Idi1 (Isopentenyl-diphosphate Delta-isomerase 1) in Mus musculus [P58044] (entries 1 to 214 of 429)

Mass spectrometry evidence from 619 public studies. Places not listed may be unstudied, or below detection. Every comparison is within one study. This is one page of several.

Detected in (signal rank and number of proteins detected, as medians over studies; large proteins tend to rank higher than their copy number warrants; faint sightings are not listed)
activated splenocytes; no. 200 of 5000 (1 study)
activated T cells; no. 230 of 2300 (1 study)
pluripotent stem cells; no. 400 of 7000 (1 study)
spinal cord neural stem cells; no. 370 of 5400 (1 study)
activated B cells; no. 490 of 7800 (2 studies, 460 to 530)
intestinal organoids; no. 390 of 4600 (3 studies, 360 to 540)
mast cells; no. 570 of 6600 (1 study)
C2C12 myoblasts; no. 300 of 1700 (1 study)
neural progenitor cells; no. 490 of 4600 (2 studies, 350 to 630)
AML12 cells; no. 570 of 5600 (2 studies, 550 to 590)
retinal progenitor cells; no. 530 of 4700 (1 study)
AML cells; no. 580 of 5600 (1 study)
neocortex; no. 590 of 5100 (1 study)
hippocampal neurons; no. 720 of 7300 (2 studies, 540 to 900)
macrophages; no. 620 of 5500 (2 studies, 490 to 760)
neural stem cells; no. 500 of 3600 (4 studies, 280 to 1100)
pancreatic cancer cells; no. 730 of 7100 (1 study)
somites; no. 760 of 7500 (1 study)
astrocytes; no. 730 of 6800 (2 studies, 640 to 820)
posterior presomitic mesoderm; no. 760 of 7400 (1 study)
urine; no. 400 of 2000 (1 study)
iKras PDAC cells; no. 640 of 5100 (1 study)
C2C12 cells; no. 800 of 7200 (1 study)
somatosensory cortex; no. 150 of 250 (1 study)
brain interstitial fluid; no. 220 of 510 (1 study)
Hoxb8 progenitor cells; no. 670 of 4800 (1 study)
lens; no. 540 of 3100 (2 studies, 540 to 550)
Ba/F3 cells; no. 690 of 4900 (3 studies, 460 to 710)
anterior presomitic mesoderm; no. 880 of 7500 (1 study)
Pfa1 cells; no. 650 of 4100 (1 study)
embryonic cerebral cortex; no. 800 of 6200 (2 studies, 550 to 1100)
MutuDC cells; no. 830 of 6400 (1 study)
T-cell blasts; no. 670 of 4100 (1 study)
saliva; no. 560 of 2700 (1 study)
spinal cord stem cell cultures; no. 760 of 4900 (1 study)
cortical cultures (Mus musculus with Human alphaherpesvirus 1); no. 750 of 4100 (1 study)
spermatogonia; no. 940 of 5900 (2 studies, 780 to 1100)
cytotoxic T cells; no. 1000 of 6600 (5 studies, 550 to 1200)
colon epithelium (Mus musculus with Citrobacter rodentium); no. 1000 of 6300 (1 study)
Hepa 1-6 cells; no. 990 of 6100 (2 studies, 840 to 1100)
dorsal root ganglion; no. 1100 of 7900 (3 studies, 850 to 1300)
large intestine; no. 1100 of 7300 (1 study)
Th2 cells; no. 1100 of 7200 (2 studies, 260 to 1900)
brainstem; no. 910 of 5000 (2 studies, 900 to 920)
pancreatic cancer organoids; no. 930 of 5100 (1 study)
primary hepatocytes; no. 920 of 4900 (2 studies, 440 to 1400)
spermatocytes; no. 1100 of 7000 (1 study)
gastruloids; no. 940 of 5000 (1 study)
monocytic MDSCs; no. 580 of 1900 (1 study)
CD8+ T cells; no. 1100 of 6500 (15 studies, middle half 520 to 1800)
sciatic nerve; no. 1100 of 6400 (5 studies, 260 to 1700)
hematopoietic progenitor cells; no. 1100 of 6600 (1 study)
pre-B cells; no. 760 of 3000 (2 studies, 540 to 980)
T cells; no. 1100 of 6100 (3 studies, 490 to 1600)
neuroblastoma tumor; no. 1300 of 8200 (2 studies, 930 to 1700)
cortical cultures; no. 740 of 2700 (2 studies, 720 to 760)
lymph node T cells; no. 1200 of 7000 (1 study)
thymus; no. 1300 of 7800 (3 studies, 940 to 1900)
primary neurons; no. 1400 of 9200 (1 study)
alveolar macrophages; no. 920 of 4000 (1 study)
cortico-hippocampal neurons; no. 900 of 3800 (1 study)
NIH-3T3 cells; no. 990 of 4600 (8 studies, middle half 690 to 1700)
cultured hippocampal neurons; no. 980 of 4400 (1 study)
pancreatic epithelial cells; no. 1100 of 5400 (1 study)
embryonic stem cells; no. 1100 of 4900 (26 studies, middle half 780 to 1500)
RAW264.7 cells (Mus musculus with Streptococcus suis); no. 800 of 2800 (1 study)
small intestine; no. 1200 of 6000 (2 studies, 580 to 1800)
granulosa cells; no. 860 of 3200 (1 study)
embryo head; no. 1300 of 7400 (1 study)
paw skin; no. 1300 of 6900 (2 studies, 1000 to 1600)
inhibitory forebrain neurons; no. 960 of 3800 (1 study)
C2C12 myotubes; no. 960 of 3700 (4 studies, 620 to 1400)
liver; no. 1100 of 4800 (91 studies, middle half 800 to 1400)
CGR8 cells; no. 1300 of 6000 (1 study)
round spermatids; no. 1300 of 6100 (2 studies, 1200 to 1300)
immortalized bone marrow-derived macrophages; no. 1200 of 5100 (3 studies, 1000 to 2200)
cochlea; no. 640 of 1500 (1 study)
LM3 cells; no. 1300 of 5800 (1 study)
embryonic fibroblasts; no. 1200 of 5300 (24 studies, middle half 990 to 1600)
mammary tumor cells; no. 880 of 2800 (2 studies, 400 to 1400)
γδT17 cells; no. 1300 of 6100 (1 study)
intestine; no. 1300 of 6000 (4 studies, 920 to 2000)
renal proximal tubule cells; no. 770 of 2000 (1 study)
skin fibroblasts; no. 1300 of 5400 (1 study)
head; no. 1300 of 5800 (1 study)
feces (microbial community with Mus musculus); no. 470 of 750 (1 study)
calvarial osteoblasts; no. 1200 of 4800 (1 study)
preosteoclasts; no. 1300 of 5600 (1 study)
ileum; no. 1100 of 3800 (2 studies, 610 to 1600)
hippocampal slice culture; no. 740 of 1800 (1 study)
BV-2 cells; no. 1400 of 6100 (4 studies, 970 to 1500)
testis; no. 1300 of 5200 (9 studies, middle half 1100 to 1800)
distal colon; no. 1400 of 6000 (1 study)
Neuro-2a cells; no. 1500 of 7200 (2 studies, 1300 to 1700)
RIL-175 cells; no. 780 of 1900 (1 study)
KPK cells; no. 1100 of 3700 (1 study)
back skin; no. 1100 of 3600 (1 study)
tear fluid; no. 670 of 1300 (2 studies, 440 to 900)
natural killer cells; no. 1300 of 4600 (2 studies, 580 to 2000)
lung adenocarcinoma cells; no. 1400 of 5500 (1 study)
small cell lung cancer cells; no. 1500 of 5700 (1 study)
nucleus accumbens; no. 1400 of 5400 (1 study)
CD4+ T cells; no. 1700 of 7100 (7 studies, 390 to 3700)
B16 cells; no. 1500 of 5600 (1 study)
spinal cord; no. 1200 of 3400 (4 studies, 960 to 2700)
colon epithelial cells; no. 1400 of 4700 (5 studies, 840 to 1800)
cortical neurons; no. 1400 of 5200 (8 studies, middle half 780 to 2000)
ML-1 cells; no. 1700 of 7000 (1 study)
blood progenitor cells; no. 1800 of 8300 (1 study)
Hoxb8-derived neutrophils; no. 1300 of 3900 (1 study)
lens fiber cells; no. 990 of 2300 (1 study)
forepaw; no. 1200 of 3500 (1 study)
stomach; no. 1800 of 7700 (3 studies, 1500 to 2100)
immortalized macrophages; no. 1500 of 4900 (1 study)
muscle satellite cells; no. 1100 of 2700 (1 study)
cultured microglia; no. 1800 of 7000 (1 study)
jejunum; no. 1600 of 5400 (3 studies, 510 to 1800)
lymph node fibroblastic reticular cells; no. 1100 of 2800 (1 study)
colonic mucus; no. 840 of 1500 (1 study)
lung; no. 1600 of 5700 (18 studies, middle half 1100 to 2500)
pericytes; no. 1500 of 5000 (1 study)
skin; no. 1100 of 2700 (3 studies, 730 to 1800)
Th17 cells; no. 1500 of 4600 (2 studies, 540 to 2400)
intestinal epithelial cells; no. 1900 of 7300 (1 study)
colon; no. 1300 of 3400 (11 studies, middle half 1100 to 1400)
fibroblasts; no. 1800 of 6400 (2 studies, 1700 to 1900)
lung fibroblasts; no. 1900 of 7100 (1 study)
cerebrospinal fluid; no. 970 of 1800 (1 study)
podocytes; no. 2000 of 7400 (1 study)
MPC3 cells; no. 1200 of 2500 (1 study)
muscle; no. 1400 of 3500 (1 study)
midbrain; no. 1600 of 5100 (1 study)
cortical astrocytes; no. 1400 of 3900 (2 studies, 610 to 2300)
lung tumor; no. 1600 of 5000 (2 studies, 1500 to 1800)
forebrain excitatory neurons; no. 1600 of 4700 (1 study)
MIN6 cells; no. 1800 of 5600 (2 studies, 1500 to 2000)
LLC cells; no. 1800 of 5500 (1 study)
proximal colon; no. 1800 of 5900 (1 study)
MH22a cells; no. 1900 of 6300 (1 study)
B16-F10 cells; no. 2100 of 7400 (1 study)
kidney; no. 1700 of 5100 (24 studies, middle half 1100 to 1900)
IMG microglial cells; no. 2200 of 7700 (2 studies, 1500 to 2800)
sperm; no. 1600 of 4200 (3 studies, 1100 to 2300)
blood plasma; no. 1000 of 1700 (2 studies, 750 to 1300)
cortex; no. 1600 of 4200 (3 studies, 1000 to 2000)
small intestine epithelium; no. 1600 of 4200 (2 studies, 1100 to 2100)
alveolar type 2 cells; no. 1500 of 3700 (1 study)
KP-1 cells; no. 1500 of 3600 (1 study)
preCFU-E bone marrow progenitors; no. 1700 of 4400 (1 study)
tenocytes; no. 2000 of 6200 (1 study)
CLU177 cells; no. 1600 of 4100 (1 study)
spleen T cells; no. 1500 of 3300 (1 study)
Hoxb8-derived macrophages; no. 1700 of 4300 (1 study)
tendon; no. 1500 of 3600 (1 study)
RAW264.7 cells; no. 1800 of 5100 (4 studies, 510 to 2900)
reprogrammed hepatocytes; no. 1600 of 3800 (1 study)
brain; no. 1900 of 5400 (37 studies, middle half 1700 to 2700)
retina; no. 1800 of 4600 (8 studies, middle half 1400 to 2100)
mIMCD-3 cells; no. 1800 of 5100 (2 studies, 1800 to 1900)
kidney cortex; no. 1100 of 1700 (1 study)
embryo; no. 2000 of 5700 (1 study)
kidney medullary cells; no. 1700 of 4200 (1 study)
N9 microglia; no. 2100 of 6300 (1 study)
gonadal adipose tissue; no. 2100 of 6400 (1 study)
pancreatic islets; no. 2200 of 7200 (4 studies, 1800 to 3200)
B cells; no. 2200 of 6800 (2 studies, 1300 to 3100)
brain endothelial cells; no. 2300 of 7200 (1 study)
cecum; no. 1700 of 4200 (1 study)
hepatocytes; no. 1700 of 3900 (5 studies, 470 to 2400)
aorta; no. 1900 of 4800 (1 study)
adipose tissue; no. 2200 of 6500 (1 study)
epididymal white adipose tissue; no. 2000 of 5500 (4 studies, 1100 to 2300)
3T3-L1 adipocytes; no. 1500 of 3000 (1 study)
spleen; no. 2200 of 6300 (12 studies, middle half 1600 to 2700)
prefrontal cortex; no. 2100 of 5600 (4 studies, 1200 to 2400)
hypothalamus; no. 2200 of 6200 (6 studies, 1600 to 2900)
cortical GFP-negative cells; no. 1800 of 3900 (2 studies, 1600 to 1900)
thalamus; no. 2700 of 8800 (1 study)
brown adipose tissue; no. 1900 of 4600 (7 studies, 950 to 3500)
gastric epithelial cells; no. 1900 of 4400 (1 study)
gonadal white adipocytes; no. 2500 of 7600 (1 study)
reticulocytes; no. 1300 of 2000 (1 study)
oocytes and preimplantation embryos; no. 1500 of 2600 (1 study)
forebrain; no. 2500 of 7600 (1 study)
ovary; no. 2400 of 6900 (2 studies, 1700 to 3200)
cerebral cortex; no. 2100 of 5000 (13 studies, middle half 1500 to 2400)
bone marrow-derived dendritic cells; no. 1600 of 2900 (2 studies, 1400 to 1800)
bone marrow-derived macrophages; no. 2300 of 6100 (9 studies, middle half 1400 to 2900)
preMegE bone marrow progenitors; no. 1900 of 4200 (1 study)
cortical neurons (Mus musculus with West Nile virus); no. 2100 of 4800 (1 study)
morula; no. 1700 of 3300 (1 study)
bone marrow-derived dendritic cells (Mus musculus with Murine coronavirus); no. 1500 of 2600 (1 study)
neural retina; no. 2400 of 6200 (2 studies, 2200 to 2700)
Y1 cells; no. 1800 of 3400 (1 study)
primary myoblasts; no. 2200 of 5000 (2 studies, 1600 to 2800)
blastocyst; no. 2000 of 4300 (2 studies, 1400 to 2700)
skeletal muscle; no. 2300 of 5600 (4 studies, 1700 to 2900)
striatum; no. 2400 of 6100 (6 studies, 1800 to 5300)
J774A.1 cells; no. 2400 of 5900 (1 study)
peritoneal mast cells; no. 2100 of 4700 (1 study)
MEF cells; no. 2200 of 5100 (1 study)
Paneth cells (Mus musculus with Salmonella enterica); no. 2100 of 4600 (1 study)
cerebellum; no. 2400 of 5700 (8 studies, middle half 1500 to 2500)
subcutaneous white adipose tissue; no. 2500 of 6100 (3 studies, 2000 to 3000)
Paneth cells; no. 2200 of 4600 (1 study)
NSC-34 cells; no. 2500 of 6300 (1 study)
hippocampus; no. 2300 of 5000 (28 studies, middle half 2000 to 2700)
naive CD4+ T cells; no. 1800 of 3100 (1 study)
splenic red pulp macrophages; no. 2600 of 6400 (1 study)
pancreas; no. 2800 of 7000 (3 studies, 1700 to 2900)
E0771 cells; no. 2600 of 6000 (1 study)
forearm bone; no. 2700 of 6400 (1 study)
mixed forebrain culture; no. 1900 of 3300 (1 study)
spleen B cells; no. 2600 of 5900 (2 studies, 2500 to 2700)